# Vitamin K1

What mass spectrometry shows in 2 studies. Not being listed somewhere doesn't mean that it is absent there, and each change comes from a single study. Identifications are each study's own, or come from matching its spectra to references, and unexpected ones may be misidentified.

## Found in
• leaf (Nicotiana tabacum) — 1 study
• leaf (Nicotiana tabacum with Cucumber mosaic virus) — 1 study
• edible part (Ocimum basilicum) — 1 study
• edible part (Spinacia oleracea) — 1 study

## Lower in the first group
• leaves of Nicotiana tabacum (White Burley) plants | M-CMV infection (vein clearing stage) vs uninfected control | 4.2-fold (n=4)